== Equus caballus Cytochrome b5 (CYB5A) [ENSECAP00000015129] ==

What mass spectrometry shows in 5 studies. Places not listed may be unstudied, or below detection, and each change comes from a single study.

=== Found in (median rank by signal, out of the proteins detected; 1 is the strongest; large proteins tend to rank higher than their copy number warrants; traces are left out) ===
- endometrium: rank 660 of 2000 (1 study)
- deep digital flexor tendon: rank 980 of 3900 (1 study)
- right ventricle: rank 1100 of 4600 (1 study)
- left ventricle: rank 1000 of 3600 (2 studies, 970 to 1100)
- superficial digital flexor tendon: rank 1200 of 4600 (1 study)
- left atrium: rank 980 of 3100 (3 studies, 700 to 1000)
- right atrium: rank 1100 of 3900 (2 studies, 1000 to 1200)
- common digital extensor tendon: rank 1200 of 3800 (1 study)